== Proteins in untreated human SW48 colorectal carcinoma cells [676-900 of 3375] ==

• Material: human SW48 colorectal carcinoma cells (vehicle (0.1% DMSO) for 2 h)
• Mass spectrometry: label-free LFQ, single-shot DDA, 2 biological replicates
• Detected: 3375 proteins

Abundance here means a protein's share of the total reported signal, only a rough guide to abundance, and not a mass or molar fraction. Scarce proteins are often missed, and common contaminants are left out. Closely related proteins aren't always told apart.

{"rank": 676, "gene_name": "ETFA", "accession": "P13804", "abundance (ppm)": 250, "seen_in": "2/2"}
{"rank": 677, "gene_name": "TPD52L2", "accession": "O43399", "abundance (ppm)": 250, "seen_in": "2/2"}
{"rank": 678, "gene_name": "CTNNA1", "accession": "P35221", "abundance (ppm)": 250, "seen_in": "2/2"}
{"rank": 679, "gene_name": "SEC24C", "accession": "P53992", "abundance (ppm)": 250, "seen_in": "2/2"}
{"rank": 680, "gene_name": "ATP5F1C", "accession": "P36542", "abundance (ppm)": 250, "seen_in": "2/2"}
{"rank": 681, "gene_name": "AIFM1", "accession": "O95831", "abundance (ppm)": 250, "seen_in": "2/2"}
{"rank": 682, "gene_name": "HDAC2", "accession": "Q92769", "abundance (ppm)": 250, "seen_in": "2/2"}
{"rank": 683, "gene_name": "HK1", "accession": "P19367", "abundance (ppm)": 250, "seen_in": "2/2"}
{"rank": 684, "gene_name": "SCFD1", "accession": "Q8WVM8", "abundance (ppm)": 240, "seen_in": "2/2"}
{"rank": 685, "gene_name": "S100A13", "accession": "Q99584", "abundance (ppm)": 240, "seen_in": "2/2"}
{"rank": 686, "gene_name": "CNN2", "accession": "Q99439", "abundance (ppm)": 240, "seen_in": "2/2"}
{"rank": 687, "gene_name": "EIF4G2", "accession": "P78344", "abundance (ppm)": 240, "seen_in": "2/2"}
{"rank": 688, "gene_name": "DECR1", "accession": "Q16698", "abundance (ppm)": 240, "seen_in": "2/2"}
{"rank": 689, "gene_name": "GLRX3", "accession": "O76003", "abundance (ppm)": 240, "seen_in": "2/2"}
{"rank": 690, "gene_name": "ATP5PB", "accession": "P24539", "abundance (ppm)": 240, "seen_in": "2/2"}
{"rank": 691, "gene_name": "PGM2", "accession": "Q96G03", "abundance (ppm)": 240, "seen_in": "2/2"}
{"rank": 692, "gene_name": "DKC1", "accession": "O60832", "abundance (ppm)": 240, "seen_in": "2/2"}
{"rank": 693, "gene_name": "PLIN3", "accession": "O60664", "abundance (ppm)": 240, "seen_in": "2/2"}
{"rank": 694, "gene_name": "DPP3", "accession": "Q9NY33", "abundance (ppm)": 240, "seen_in": "2/2"}
{"rank": 695, "gene_name": "CNPY2", "accession": "Q9Y2B0", "abundance (ppm)": 240, "seen_in": "2/2"}
{"rank": 696, "gene_name": "NUDT21", "accession": "O43809", "abundance (ppm)": 240, "seen_in": "2/2"}
{"rank": 697, "gene_name": "ATXN2L", "accession": "Q8WWM7", "abundance (ppm)": 240, "seen_in": "2/2"}
{"rank": 698, "gene_name": "CDC37", "accession": "Q16543", "abundance (ppm)": 240, "seen_in": "2/2"}
{"rank": 699, "gene_name": "TRIM25", "accession": "Q14258", "abundance (ppm)": 240, "seen_in": "2/2"}
{"rank": 700, "gene_name": "ETF1", "accession": "P62495", "abundance (ppm)": 240, "seen_in": "2/2"}
{"rank": 701, "gene_name": "CIRBP", "accession": "Q14011", "abundance (ppm)": 240, "seen_in": "2/2"}
{"rank": 702, "gene_name": "EIF3E", "accession": "P60228", "abundance (ppm)": 240, "seen_in": "2/2"}
{"rank": 703, "gene_name": "HSP90AB2P", "accession": "Q58FF8", "abundance (ppm)": 240, "seen_in": "2/2"}
{"rank": 704, "gene_name": "ECI1", "accession": "P42126", "abundance (ppm)": 240, "seen_in": "2/2"}
{"rank": 705, "gene_name": "USP7", "accession": "Q93009", "abundance (ppm)": 240, "seen_in": "2/2"}
{"rank": 706, "gene_name": "H1-10", "accession": "Q92522", "abundance (ppm)": 230, "seen_in": "2/2"}
{"rank": 707, "gene_name": "FDPS", "accession": "P14324", "abundance (ppm)": 230, "seen_in": "2/2"}
{"rank": 708, "gene_name": "EIF3F", "accession": "O00303", "abundance (ppm)": 230, "seen_in": "2/2"}
{"rank": 709, "gene_name": "TXNRD1", "accession": "Q16881", "abundance (ppm)": 230, "seen_in": "2/2"}
{"rank": 710, "gene_name": "TTLL12", "accession": "Q14166", "abundance (ppm)": 230, "seen_in": "2/2"}
{"rank": 711, "gene_name": "GSTK1", "accession": "Q9Y2Q3", "abundance (ppm)": 230, "seen_in": "2/2"}
{"rank": 712, "gene_name": "FARSB", "accession": "Q9NSD9", "abundance (ppm)": 230, "seen_in": "2/2"}
{"rank": 713, "gene_name": "DBN1", "accession": "Q16643", "abundance (ppm)": 230, "seen_in": "2/2"}
{"rank": 714, "gene_name": "PFKL", "accession": "P17858", "abundance (ppm)": 230, "seen_in": "2/2"}
{"rank": 715, "gene_name": "NUDT5", "accession": "Q9UKK9", "abundance (ppm)": 230, "seen_in": "2/2"}
{"rank": 716, "gene_name": "PFKM", "accession": "P08237", "abundance (ppm)": 220, "seen_in": "2/2"}
{"rank": 717, "gene_name": "APEH", "accession": "P13798", "abundance (ppm)": 220, "seen_in": "2/2"}
{"rank": 718, "gene_name": "ETFB", "accession": "P38117", "abundance (ppm)": 220, "seen_in": "2/2"}
{"rank": 719, "gene_name": "CHCHD3", "accession": "Q9NX63", "abundance (ppm)": 220, "seen_in": "2/2"}
{"rank": 720, "gene_name": "IPO7", "accession": "O95373", "abundance (ppm)": 220, "seen_in": "2/2"}
{"rank": 721, "gene_name": "CAT", "accession": "P04040", "abundance (ppm)": 220, "seen_in": "2/2"}
{"rank": 722, "gene_name": "CBR3", "accession": "O75828", "abundance (ppm)": 220, "seen_in": "2/2"}
{"rank": 723, "gene_name": "CORO1C", "accession": "Q9ULV4", "abundance (ppm)": 220, "seen_in": "2/2"}
{"rank": 724, "gene_name": "HCFC1", "accession": "P51610", "abundance (ppm)": 220, "seen_in": "2/2"}
{"rank": 725, "gene_name": "PSMB4", "accession": "P28070", "abundance (ppm)": 220, "seen_in": "2/2"}
{"rank": 726, "gene_name": "ADIRF", "accession": "Q15847", "abundance (ppm)": 220, "seen_in": "2/2"}
{"rank": 727, "gene_name": "BBS9", "accession": "Q3SYG4", "abundance (ppm)": 220, "seen_in": "1/2"}
{"rank": 728, "gene_name": "EIF5", "accession": "P55010", "abundance (ppm)": 220, "seen_in": "2/2"}
{"rank": 729, "gene_name": "SART3", "accession": "Q15020", "abundance (ppm)": 220, "seen_in": "2/2"}
{"rank": 730, "gene_name": "RPS10/RPS10P5", "accession": "P46783", "abundance (ppm)": 220, "seen_in": "2/2"}
{"rank": 731, "gene_name": "MAPK1", "accession": "P28482", "abundance (ppm)": 220, "seen_in": "2/2"}
{"rank": 732, "gene_name": "SUMO2/SUMO4", "accession": "P61956", "abundance (ppm)": 220, "seen_in": "2/2"}
{"rank": 733, "gene_name": "UBE2I", "accession": "P63279", "abundance (ppm)": 210, "seen_in": "2/2"}
{"rank": 734, "gene_name": "EPHX1", "accession": "P07099", "abundance (ppm)": 210, "seen_in": "2/2"}
{"rank": 735, "gene_name": "LONP1", "accession": "P36776", "abundance (ppm)": 210, "seen_in": "2/2"}
{"rank": 736, "gene_name": "JPT1", "accession": "Q9UK76", "abundance (ppm)": 210, "seen_in": "2/2"}
{"rank": 737, "gene_name": "XRN2", "accession": "Q9H0D6", "abundance (ppm)": 210, "seen_in": "2/2"}
{"rank": 738, "gene_name": "GSS", "accession": "P48637", "abundance (ppm)": 210, "seen_in": "2/2"}
{"rank": 739, "gene_name": "U2AF2", "accession": "P26368", "abundance (ppm)": 210, "seen_in": "2/2"}
{"rank": 740, "gene_name": "DNAJA1", "accession": "P31689", "abundance (ppm)": 210, "seen_in": "2/2"}
{"rank": 741, "gene_name": "CDC42", "accession": "P60953", "abundance (ppm)": 210, "seen_in": "2/2"}
{"rank": 742, "gene_name": "SUB1", "accession": "P53999", "abundance (ppm)": 210, "seen_in": "2/2"}
{"rank": 743, "gene_name": "AHNAK2", "accession": "Q8IVF2", "abundance (ppm)": 210, "seen_in": "2/2"}
{"rank": 744, "gene_name": "GNAI2", "accession": "P04899", "abundance (ppm)": 210, "seen_in": "2/2"}
{"rank": 745, "gene_name": "SNRNP40", "accession": "Q96DI7", "abundance (ppm)": 210, "seen_in": "2/2"}
{"rank": 746, "gene_name": "RBM25", "accession": "P49756", "abundance (ppm)": 210, "seen_in": "2/2"}
{"rank": 747, "gene_name": "SKP1", "accession": "P63208", "abundance (ppm)": 210, "seen_in": "2/2"}
{"rank": 748, "gene_name": "SDHA", "accession": "P31040", "abundance (ppm)": 210, "seen_in": "2/2"}
{"rank": 749, "gene_name": "CLUH", "accession": "O75153", "abundance (ppm)": 210, "seen_in": "2/2"}
{"rank": 750, "gene_name": "GNPDA1", "accession": "P46926", "abundance (ppm)": 210, "seen_in": "2/2"}
{"rank": 751, "gene_name": "HNRNPH2", "accession": "P55795", "abundance (ppm)": 210, "seen_in": "2/2"}
{"rank": 752, "gene_name": "S100A16", "accession": "Q96FQ6", "abundance (ppm)": 210, "seen_in": "2/2"}
{"rank": 753, "gene_name": "PGAM5", "accession": "Q96HS1", "abundance (ppm)": 210, "seen_in": "2/2"}
{"rank": 754, "gene_name": "HMGB3", "accession": "O15347", "abundance (ppm)": 200, "seen_in": "2/2"}
{"rank": 755, "gene_name": "PSMB7", "accession": "Q99436", "abundance (ppm)": 200, "seen_in": "2/2"}
{"rank": 756, "gene_name": "ACTR1A", "accession": "P61163", "abundance (ppm)": 200, "seen_in": "2/2"}
{"rank": 757, "gene_name": "EIF2A", "accession": "Q9BY44", "abundance (ppm)": 200, "seen_in": "2/2"}
{"rank": 758, "gene_name": "CORO1B", "accession": "Q9BR76", "abundance (ppm)": 200, "seen_in": "2/2"}
{"rank": 759, "gene_name": "LRBA", "accession": "P50851", "abundance (ppm)": 200, "seen_in": "2/2"}
{"rank": 760, "gene_name": "SMC3", "accession": "Q9UQE7", "abundance (ppm)": 200, "seen_in": "2/2"}
{"rank": 761, "gene_name": "NAP1L4", "accession": "Q99733", "abundance (ppm)": 200, "seen_in": "2/2"}
{"rank": 762, "gene_name": "TOMM70", "accession": "O94826", "abundance (ppm)": 200, "seen_in": "2/2"}
{"rank": 763, "gene_name": "NOP2", "accession": "P46087", "abundance (ppm)": 200, "seen_in": "2/2"}
{"rank": 764, "gene_name": "PSMB6", "accession": "P28072", "abundance (ppm)": 200, "seen_in": "2/2"}
{"rank": 765, "gene_name": "SNRPA1", "accession": "P09661", "abundance (ppm)": 200, "seen_in": "2/2"}
{"rank": 766, "gene_name": "AKR1A1", "accession": "P14550", "abundance (ppm)": 200, "seen_in": "2/2"}
{"rank": 767, "gene_name": "ANP32E", "accession": "Q9BTT0", "abundance (ppm)": 200, "seen_in": "2/2"}
{"rank": 768, "gene_name": "EIF3M", "accession": "Q7L2H7", "abundance (ppm)": 200, "seen_in": "2/2"}
{"rank": 769, "gene_name": "COX6B1", "accession": "P14854", "abundance (ppm)": 200, "seen_in": "2/2"}
{"rank": 770, "gene_name": "PPA2", "accession": "Q9H2U2", "abundance (ppm)": 200, "seen_in": "2/2"}
{"rank": 771, "gene_name": "ATP6V1A", "accession": "P38606", "abundance (ppm)": 200, "seen_in": "2/2"}
{"rank": 772, "gene_name": "SLC1A5", "accession": "Q15758", "abundance (ppm)": 200, "seen_in": "2/2"}
{"rank": 773, "gene_name": "RECQL", "accession": "P46063", "abundance (ppm)": 200, "seen_in": "2/2"}
{"rank": 774, "gene_name": "EHD1", "accession": "Q9H4M9", "abundance (ppm)": 200, "seen_in": "2/2"}
{"rank": 775, "gene_name": "SAFB2", "accession": "Q14151", "abundance (ppm)": 200, "seen_in": "2/2"}
{"rank": 776, "gene_name": "NUTF2", "accession": "P61970", "abundance (ppm)": 200, "seen_in": "2/2"}
{"rank": 777, "gene_name": "ITGB1", "accession": "P05556", "abundance (ppm)": 200, "seen_in": "2/2"}
{"rank": 778, "gene_name": "COX5B", "accession": "P10606", "abundance (ppm)": 200, "seen_in": "2/2"}
{"rank": 779, "gene_name": "NSF", "accession": "P46459", "abundance (ppm)": 200, "seen_in": "2/2"}
{"rank": 780, "gene_name": "LRRC47", "accession": "Q8N1G4", "abundance (ppm)": 200, "seen_in": "2/2"}
{"rank": 781, "gene_name": "FAM120A", "accession": "Q9NZB2", "abundance (ppm)": 200, "seen_in": "2/2"}
{"rank": 782, "gene_name": "MYOF", "accession": "Q9NZM1", "abundance (ppm)": 200, "seen_in": "2/2"}
{"rank": 783, "gene_name": "PLS3", "accession": "P13797", "abundance (ppm)": 200, "seen_in": "2/2"}
{"rank": 784, "gene_name": "EIF3J", "accession": "O75822", "abundance (ppm)": 200, "seen_in": "2/2"}
{"rank": 785, "gene_name": "DDX42", "accession": "Q86XP3", "abundance (ppm)": 200, "seen_in": "2/2"}
{"rank": 786, "gene_name": "SUCLG1", "accession": "P53597", "abundance (ppm)": 190, "seen_in": "2/2"}
{"rank": 787, "gene_name": "DDT/DDTL", "accession": "P30046", "abundance (ppm)": 190, "seen_in": "2/2"}
{"rank": 788, "gene_name": "DDX19A", "accession": "Q9NUU7", "abundance (ppm)": 190, "seen_in": "2/2"}
{"rank": 789, "gene_name": "RAE1", "accession": "P78406", "abundance (ppm)": 190, "seen_in": "2/2"}
{"rank": 790, "gene_name": "EIF2S2", "accession": "P20042", "abundance (ppm)": 190, "seen_in": "2/2"}
{"rank": 791, "gene_name": "PABPN1", "accession": "Q86U42", "abundance (ppm)": 190, "seen_in": "2/2"}
{"rank": 792, "gene_name": "RRBP1", "accession": "Q9P2E9", "abundance (ppm)": 190, "seen_in": "2/2"}
{"rank": 793, "gene_name": "U2SURP", "accession": "O15042", "abundance (ppm)": 190, "seen_in": "2/2"}
{"rank": 794, "gene_name": "DDAH2", "accession": "O95865", "abundance (ppm)": 190, "seen_in": "2/2"}
{"rank": 795, "gene_name": "CAST", "accession": "P20810", "abundance (ppm)": 190, "seen_in": "2/2"}
{"rank": 796, "gene_name": "ATP5PF", "accession": "P18859", "abundance (ppm)": 190, "seen_in": "2/2"}
{"rank": 797, "gene_name": "BTF3", "accession": "P20290", "abundance (ppm)": 190, "seen_in": "2/2"}
{"rank": 798, "gene_name": "LANCL1", "accession": "O43813", "abundance (ppm)": 190, "seen_in": "2/2"}
{"rank": 799, "gene_name": "PDHA1", "accession": "P08559", "abundance (ppm)": 190, "seen_in": "2/2"}
{"rank": 800, "gene_name": "GRPEL1", "accession": "Q9HAV7", "abundance (ppm)": 190, "seen_in": "2/2"}
{"rank": 801, "gene_name": "ARPC5", "accession": "O15511", "abundance (ppm)": 190, "seen_in": "2/2"}
{"rank": 802, "gene_name": "SFXN1", "accession": "Q9H9B4", "abundance (ppm)": 190, "seen_in": "2/2"}
{"rank": 803, "gene_name": "PSMA2", "accession": "P25787", "abundance (ppm)": 190, "seen_in": "2/2"}
{"rank": 804, "gene_name": "METAP1", "accession": "P53582", "abundance (ppm)": 190, "seen_in": "2/2"}
{"rank": 805, "gene_name": "RPS6KA1", "accession": "Q15418", "abundance (ppm)": 190, "seen_in": "2/2"}
{"rank": 806, "gene_name": "ARPC3", "accession": "O15145", "abundance (ppm)": 190, "seen_in": "2/2"}
{"rank": 807, "gene_name": "MYBBP1A", "accession": "Q9BQG0", "abundance (ppm)": 190, "seen_in": "2/2"}
{"rank": 808, "gene_name": "CD59", "accession": "P13987", "abundance (ppm)": 190, "seen_in": "2/2"}
{"rank": 809, "gene_name": "RAB2A", "accession": "P61019", "abundance (ppm)": 190, "seen_in": "2/2"}
{"rank": 810, "gene_name": "LAD1", "accession": "O00515", "abundance (ppm)": 190, "seen_in": "2/2"}
{"rank": 811, "gene_name": "EIF4E", "accession": "P06730", "abundance (ppm)": 190, "seen_in": "2/2"}
{"rank": 812, "gene_name": "RAB6A", "accession": "P20340", "abundance (ppm)": 190, "seen_in": "2/2"}
{"rank": 813, "gene_name": "SEPTIN11", "accession": "Q9NVA2", "abundance (ppm)": 190, "seen_in": "2/2"}
{"rank": 814, "gene_name": "TARDBP", "accession": "Q13148", "abundance (ppm)": 180, "seen_in": "2/2"}
{"rank": 815, "gene_name": "PSMD14", "accession": "O00487", "abundance (ppm)": 180, "seen_in": "2/2"}
{"rank": 816, "gene_name": "HUWE1", "accession": "Q7Z6Z7", "abundance (ppm)": 180, "seen_in": "2/2"}
{"rank": 817, "gene_name": "RPA2", "accession": "P15927", "abundance (ppm)": 180, "seen_in": "2/2"}
{"rank": 818, "gene_name": "LETM1", "accession": "O95202", "abundance (ppm)": 180, "seen_in": "2/2"}
{"rank": 819, "gene_name": "SPR", "accession": "P35270", "abundance (ppm)": 180, "seen_in": "2/2"}
{"rank": 820, "gene_name": "CAPZA2", "accession": "P47755", "abundance (ppm)": 180, "seen_in": "2/2"}
{"rank": 821, "gene_name": "DCTN2", "accession": "Q13561", "abundance (ppm)": 180, "seen_in": "2/2"}
{"rank": 822, "gene_name": "EIF1", "accession": "P41567", "abundance (ppm)": 180, "seen_in": "2/2"}
{"rank": 823, "gene_name": "CKAP5", "accession": "Q14008", "abundance (ppm)": 180, "seen_in": "2/2"}
{"rank": 824, "gene_name": "MARCKSL1", "accession": "P49006", "abundance (ppm)": 180, "seen_in": "2/2"}
{"rank": 825, "gene_name": "RBM39", "accession": "Q14498", "abundance (ppm)": 180, "seen_in": "2/2"}
{"rank": 826, "gene_name": "CKMT1A", "accession": "P12532", "abundance (ppm)": 180, "seen_in": "2/2"}
{"rank": 827, "gene_name": "BAG6", "accession": "P46379", "abundance (ppm)": 180, "seen_in": "2/2"}
{"rank": 828, "gene_name": "RPL36AL/RPL36A", "accession": "Q969Q0", "abundance (ppm)": 180, "seen_in": "2/2"}
{"rank": 829, "gene_name": "MYDGF", "accession": "Q969H8", "abundance (ppm)": 180, "seen_in": "2/2"}
{"rank": 830, "gene_name": "ECI2", "accession": "O75521", "abundance (ppm)": 180, "seen_in": "2/2"}
{"rank": 831, "gene_name": "CTPS1", "accession": "P17812", "abundance (ppm)": 180, "seen_in": "2/2"}
{"rank": 832, "gene_name": "RPS15", "accession": "P62841", "abundance (ppm)": 180, "seen_in": "2/2"}
{"rank": 833, "gene_name": "MCCC2", "accession": "Q9HCC0", "abundance (ppm)": 180, "seen_in": "2/2"}
{"rank": 834, "gene_name": "CDK1", "accession": "P06493", "abundance (ppm)": 180, "seen_in": "2/2"}
{"rank": 835, "gene_name": "ERO1A", "accession": "Q96HE7", "abundance (ppm)": 180, "seen_in": "2/2"}
{"rank": 836, "gene_name": "RPL31", "accession": "P62899", "abundance (ppm)": 180, "seen_in": "2/2"}
{"rank": 837, "gene_name": "UBE2V2", "accession": "Q15819", "abundance (ppm)": 180, "seen_in": "2/2"}
{"rank": 838, "gene_name": "NAT10", "accession": "Q9H0A0", "abundance (ppm)": 180, "seen_in": "2/2"}
{"rank": 839, "gene_name": "ACP1", "accession": "P24666", "abundance (ppm)": 180, "seen_in": "2/2"}
{"rank": 840, "gene_name": "EIF3G", "accession": "O75821", "abundance (ppm)": 180, "seen_in": "2/2"}
{"rank": 841, "gene_name": "NUP155", "accession": "O75694", "abundance (ppm)": 180, "seen_in": "2/2"}
{"rank": 842, "gene_name": "PCNP", "accession": "Q8WW12", "abundance (ppm)": 180, "seen_in": "2/2"}
{"rank": 843, "gene_name": "DDX46", "accession": "Q7L014", "abundance (ppm)": 170, "seen_in": "2/2"}
{"rank": 844, "gene_name": "LMAN1", "accession": "P49257", "abundance (ppm)": 170, "seen_in": "2/2"}
{"rank": 845, "gene_name": "FAU", "accession": "P62861", "abundance (ppm)": 170, "seen_in": "2/2"}
{"rank": 846, "gene_name": "TXLNA", "accession": "P40222", "abundance (ppm)": 170, "seen_in": "2/2"}
{"rank": 847, "gene_name": "CYFIP1", "accession": "Q7L576", "abundance (ppm)": 170, "seen_in": "2/2"}
{"rank": 848, "gene_name": "HK2", "accession": "P52789", "abundance (ppm)": 170, "seen_in": "2/2"}
{"rank": 849, "gene_name": "SARS1", "accession": "P49591", "abundance (ppm)": 170, "seen_in": "2/2"}
{"rank": 850, "gene_name": "DNM2", "accession": "P50570", "abundance (ppm)": 170, "seen_in": "2/2"}
{"rank": 851, "gene_name": "CHCHD2/CHCHD2P9", "accession": "Q9Y6H1", "abundance (ppm)": 170, "seen_in": "2/2"}
{"rank": 852, "gene_name": "TMED10", "accession": "P49755", "abundance (ppm)": 170, "seen_in": "2/2"}
{"rank": 853, "gene_name": "PRKAR2A", "accession": "P13861", "abundance (ppm)": 170, "seen_in": "2/2"}
{"rank": 854, "gene_name": "DNAJC9", "accession": "Q8WXX5", "abundance (ppm)": 170, "seen_in": "2/2"}
{"rank": 855, "gene_name": "SLC16A1", "accession": "P53985", "abundance (ppm)": 170, "seen_in": "2/2"}
{"rank": 856, "gene_name": "UBR4", "accession": "Q5T4S7", "abundance (ppm)": 170, "seen_in": "2/2"}
{"rank": 857, "gene_name": "BRIX1", "accession": "Q8TDN6", "abundance (ppm)": 170, "seen_in": "2/2"}
{"rank": 858, "gene_name": "SNRPC", "accession": "P09234", "abundance (ppm)": 170, "seen_in": "2/2"}
{"rank": 859, "gene_name": "COX6C", "accession": "P09669", "abundance (ppm)": 170, "seen_in": "2/2"}
{"rank": 860, "gene_name": "RBM8A", "accession": "Q9Y5S9", "abundance (ppm)": 170, "seen_in": "2/2"}
{"rank": 861, "gene_name": "EPB41", "accession": "P11171", "abundance (ppm)": 170, "seen_in": "2/2"}
{"rank": 862, "gene_name": "ECH1", "accession": "Q13011", "abundance (ppm)": 170, "seen_in": "2/2"}
{"rank": 863, "gene_name": "ATP5F1D", "accession": "P30049", "abundance (ppm)": 170, "seen_in": "2/2"}
{"rank": 864, "gene_name": "RPL39P5/RPL39", "accession": "Q59GN2", "abundance (ppm)": 170, "seen_in": "2/2"}
{"rank": 865, "gene_name": "TMX1", "accession": "Q9H3N1", "abundance (ppm)": 170, "seen_in": "2/2"}
{"rank": 866, "gene_name": "SEC23B", "accession": "Q15437", "abundance (ppm)": 170, "seen_in": "2/2"}
{"rank": 867, "gene_name": "ELOC", "accession": "Q15369", "abundance (ppm)": 170, "seen_in": "2/2"}
{"rank": 868, "gene_name": "DDX18", "accession": "Q9NVP1", "abundance (ppm)": 170, "seen_in": "2/2"}
{"rank": 869, "gene_name": "S100A4", "accession": "P26447", "abundance (ppm)": 170, "seen_in": "2/2"}
{"rank": 870, "gene_name": "PABPC4", "accession": "Q13310", "abundance (ppm)": 170, "seen_in": "2/2"}
{"rank": 871, "gene_name": "OGDH", "accession": "Q02218", "abundance (ppm)": 170, "seen_in": "2/2"}
{"rank": 872, "gene_name": "CRYZ", "accession": "Q08257", "abundance (ppm)": 170, "seen_in": "2/2"}
{"rank": 873, "gene_name": "UBE2K", "accession": "P61086", "abundance (ppm)": 170, "seen_in": "2/2"}
{"rank": 874, "gene_name": "RBM12", "accession": "Q9NTZ6", "abundance (ppm)": 170, "seen_in": "2/2"}
{"rank": 875, "gene_name": "DNPH1", "accession": "O43598", "abundance (ppm)": 170, "seen_in": "2/2"}
{"rank": 876, "gene_name": "HADH", "accession": "Q16836", "abundance (ppm)": 170, "seen_in": "2/2"}
{"rank": 877, "gene_name": "DCTPP1", "accession": "Q9H773", "abundance (ppm)": 170, "seen_in": "2/2"}
{"rank": 878, "gene_name": "EIF3H", "accession": "O15372", "abundance (ppm)": 160, "seen_in": "2/2"}
{"rank": 879, "gene_name": "NIPSNAP2", "accession": "O75323", "abundance (ppm)": 160, "seen_in": "2/2"}
{"rank": 880, "gene_name": "RPN2", "accession": "P04844", "abundance (ppm)": 160, "seen_in": "2/2"}
{"rank": 881, "gene_name": "LASP1", "accession": "Q14847", "abundance (ppm)": 160, "seen_in": "2/2"}
{"rank": 882, "gene_name": "SUCLA2", "accession": "Q9P2R7", "abundance (ppm)": 160, "seen_in": "2/2"}
{"rank": 883, "gene_name": "PHF5A", "accession": "Q7RTV0", "abundance (ppm)": 160, "seen_in": "2/2"}
{"rank": 884, "gene_name": "RPLP1", "accession": "P05386", "abundance (ppm)": 160, "seen_in": "2/2"}
{"rank": 885, "gene_name": "SEC13", "accession": "P55735", "abundance (ppm)": 160, "seen_in": "2/2"}
{"rank": 886, "gene_name": "TIMM44", "accession": "O43615", "abundance (ppm)": 160, "seen_in": "2/2"}
{"rank": 887, "gene_name": "LAMP1", "accession": "P11279", "abundance (ppm)": 160, "seen_in": "2/2"}
{"rank": 888, "gene_name": "DIAPH1", "accession": "O60610", "abundance (ppm)": 160, "seen_in": "2/2"}
{"rank": 889, "gene_name": "COPE", "accession": "O14579", "abundance (ppm)": 160, "seen_in": "2/2"}
{"rank": 890, "gene_name": "CHORDC1", "accession": "Q9UHD1", "abundance (ppm)": 160, "seen_in": "2/2"}
{"rank": 891, "gene_name": "DNM1L", "accession": "O00429", "abundance (ppm)": 160, "seen_in": "2/2"}
{"rank": 892, "gene_name": "RAP1B/RAP1BL", "accession": "P61224", "abundance (ppm)": 160, "seen_in": "2/2"}
{"rank": 893, "gene_name": "MTREX", "accession": "P42285", "abundance (ppm)": 160, "seen_in": "2/2"}
{"rank": 894, "gene_name": "CKAP4", "accession": "Q07065", "abundance (ppm)": 160, "seen_in": "2/2"}
{"rank": 895, "gene_name": "PSME3", "accession": "P61289", "abundance (ppm)": 160, "seen_in": "2/2"}
{"rank": 896, "gene_name": "ARF4", "accession": "P18085", "abundance (ppm)": 160, "seen_in": "2/2"}
{"rank": 897, "gene_name": "KLC1", "accession": "Q07866", "abundance (ppm)": 160, "seen_in": "2/2"}
{"rank": 898, "gene_name": "BLMH", "accession": "Q13867", "abundance (ppm)": 160, "seen_in": "2/2"}
{"rank": 899, "gene_name": "ABHD14B", "accession": "Q96IU4", "abundance (ppm)": 160, "seen_in": "2/2"}
{"rank": 900, "gene_name": "NAA10", "accession": "P41227", "abundance (ppm)": 160, "seen_in": "2/2"}